Tc00.1047053506883.69 (c-Myc-binding protein), Trypanosoma cruzi

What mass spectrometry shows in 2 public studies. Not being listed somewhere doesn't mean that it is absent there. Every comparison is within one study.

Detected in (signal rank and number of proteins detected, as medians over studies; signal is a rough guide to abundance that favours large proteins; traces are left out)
- cultured cells [no. 240 of 1900 (1 study)]
- cultured cells [no. 400 of 1900 (1 study)]
- trypomastigotes [no. 1700 of 3400 (1 study)]
- epimastigotes [no. 3700 of 7500 (1 study)]
- amastigotes [no. 3200 of 4700 (1 study)]